Rattus norvegicus Naalad2 (N-acetylated alpha-linked acidic dipeptidase 2)

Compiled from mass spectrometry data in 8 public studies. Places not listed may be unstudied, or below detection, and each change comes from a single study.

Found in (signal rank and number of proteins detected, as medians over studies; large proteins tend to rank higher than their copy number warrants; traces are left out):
kidney — rank 1500 of 7600 (2 studies, 880 to 2200)
lung — rank 2800 of 7600 (2 studies, 2800 to 2900)
testis — rank 2800 of 5600 (1 study)
heart — rank 3200 of 6500 (2 studies, 3000 to 3400)
kidney tubules — rank 3200 of 5900 (1 study)
left ventricle — rank 3600 of 5400 (1 study)

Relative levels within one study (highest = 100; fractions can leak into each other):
microvascular fragment spheroids 100

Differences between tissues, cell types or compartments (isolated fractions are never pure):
testis vs kidney — Rattus norvegicus — 12-fold higher (n=4)